# Human proteins introduced into protein-free IVF medium by plasma-derived serum albumin

A protein-free embryo culture base medium was supplemented in the laboratory with human serum albumin purified from donor blood plasma. Each sample used a different commercial albumin batch. Because the base medium contains no protein, every protein detected other than albumin came in with the albumin preparation.

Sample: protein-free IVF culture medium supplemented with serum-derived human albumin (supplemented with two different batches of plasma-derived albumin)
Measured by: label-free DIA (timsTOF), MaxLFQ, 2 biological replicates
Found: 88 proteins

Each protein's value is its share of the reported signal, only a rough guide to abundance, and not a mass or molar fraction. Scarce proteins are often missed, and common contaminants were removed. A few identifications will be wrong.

ALB – Albumin; 38%
HP/HPR – Haptoglobin; 23%
HPX – Hemopexin; 9.8%
A1BG – Alpha-1B-glycoprotein; 4.1%
AFM – Afamin; 3.6%
ORM1 – Alpha-1-acid glycoprotein 1; 2.7%
AHSG – Alpha-2-HS-glycoprotein; 2%
TF – Serotransferrin; 1.8%
LRG1 – Leucine-rich alpha-2-glycoprotein; 1.6%
APOA2 – Apolipoprotein A-II; 1.3%
HBB – Hemoglobin subunit beta; 1.3%
HBA1 – Hemoglobin subunit alpha; 0.96%
ORM2 – Alpha-1-acid glycoprotein 2; 0.95%
AMBP – Protein AMBP; 0.81%
SERPING1 – Plasma protease C1 inhibitor; 0.77%
APOH – Beta-2-glycoprotein 1; 0.76%
PGLYRP2 – N-acetylmuramoyl-L-alanine amidase; 0.72%
TTR – Transthyretin; 0.7%
KNG1 – Kininogen-1; 0.55%
AZGP1 – Zinc-alpha-2-glycoprotein; 0.43%
APOC3 – Apolipoprotein C-III; 0.37%
RBP4 – Retinol-binding protein 4; 0.31%
AGT – Angiotensinogen; 0.28%
CP – Ceruloplasmin; 0.27%
APOD – Apolipoprotein D; 0.24%
SERPINA7 – Thyroxine-binding globulin; 0.17%
CPN2 – Carboxypeptidase N subunit 2; 0.14%
C1RL – Complement C1r subcomponent-like protein; 0.13%
APOM – Apolipoprotein M; 0.13%
SERPINA1 – Alpha-1-antitrypsin; 0.12%
ATRN – Attractin; 0.12%
ITIH4 – Inter-alpha-trypsin inhibitor heavy chain H4; 0.11%
SERPINA6 – Corticosteroid-binding globulin; 0.11%
APOC2 – Apolipoprotein C-II; 0.11%
LCAT – Phosphatidylcholine-sterol acyltransferase; 0.1%
IGKC – Immunoglobulin kappa constant; 0.099%
FETUB – Fetuin-B; 0.092%
GC – Vitamin D-binding protein; 0.091%
SERPINA3 – Alpha-1-antichymotrypsin; 0.087%
SERPINF2 – Alpha-2-antiplasmin; 0.087%
DEFA3/DEFA1 – Neutrophil defensin 3; 0.085%
CD44 – CD44 antigen; 0.08%
BCHE – Cholinesterase; 0.071%
LUM – Lumican; 0.059%
BTD – Biotinidase; 0.057%
CA1 – Carbonic anhydrase 1; 0.049%
APOA1 – Apolipoprotein A-I; 0.045%
VASN – Vasorin; 0.044%
APOC1 – Apolipoprotein C-I; 0.043%
HBD – Hemoglobin subunit delta; 0.042%
SERPINC1 – Antithrombin-III; 0.036%
CD14 – Monocyte differentiation antigen CD14; 0.036%
CPN1 – Carboxypeptidase N catalytic chain; 0.035%
SELL – L-selectin; 0.032%
SHBG – Sex hormone-binding globulin; 0.031%
PI16 – Peptidase inhibitor 16; 0.029%
GPLD1 – Phosphatidylinositol-glycan-specific phospholipase D; 0.028%
C4A/C4B – Complement C4-A; 0.025%
GP1BA – Platelet glycoprotein Ib alpha chain; 0.024%
PEPD – Xaa-Pro dipeptidase; 0.023%
CNDP1 – Beta-Ala-His dipeptidase; 0.022%
CPB2 – Carboxypeptidase B2; 0.021%
PLXDC2 – Plexin domain-containing protein 2; 0.021%
GGH – Gamma-glutamyl hydrolase; 0.02%
PVR – Poliovirus receptor; 0.019%
SAA4 – Serum amyloid A-4 protein; 0.018%
PRG4 – Proteoglycan 4; 0.016%
AOC3 – Amine oxidase [copper-containing] 3; 0.016%
ICAM1 – Intercellular adhesion molecule 1; 0.014%
VNN1 – Pantetheinase; 0.014%
CRISP3 – Cysteine-rich secretory protein 3; 0.014%
IGHA1 – Immunoglobulin heavy constant alpha 1; 0.014%
PLTP – Phospholipid transfer protein; 0.012%
DPP4 – Dipeptidyl peptidase 4; 0.011%
ICAM2 – Intercellular adhesion molecule 2; 0.011%
SPP2 – Secreted phosphoprotein 24; 0.011%
CTBS – Di-N-acetylchitobiase; 0.01%
HPR – Haptoglobin-related protein; 0.0096%
MCAM – Cell surface glycoprotein MUC18; 0.0093%
PTPRG – Receptor-type tyrosine-protein phosphatase gamma; 0.009%
LYVE1 – Lymphatic vessel endothelial hyaluronic acid receptor 1; 0.0084%
CDH1 – Cadherin-1; 0.0068%
IL1RAP – Interleukin-1 receptor accessory protein; 0.0057%
ANPEP – Aminopeptidase N; 0.0055%
ALCAM – CD166 antigen; 0.0044%
HGFAC – Hepatocyte growth factor activator serine protease; 0.0038%
PTGDS – Prostaglandin-H2 D-isomerase; 0.0029%
C2 – Complement C2; 0.0014%

The co-purifying proteins are plasma proteins: haptoglobin, hemopexin, alpha-1B-glycoprotein, afamin and alpha-1-acid glycoprotein 1 rank just below albumin. Serotransferrin, hemoglobin chains and many apolipoproteins and serpins are also detected. Albumin batches differ in what they carry, so the exact composition is specific to the preparations tested.